ras-related protein Rab-5C (NP_001231183.1) in Sus scrofa

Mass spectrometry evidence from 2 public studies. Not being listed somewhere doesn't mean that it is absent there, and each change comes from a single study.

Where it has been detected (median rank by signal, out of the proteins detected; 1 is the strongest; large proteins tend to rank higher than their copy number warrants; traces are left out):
- muscle satellite cells: #640 of 2700 (1 study)
- skeletal muscle (thigh): #830 of 1700 (1 study)
- skeletal muscle (upper arm): #820 of 1600 (1 study)
- skeletal muscle: #970 of 2100 (1 study)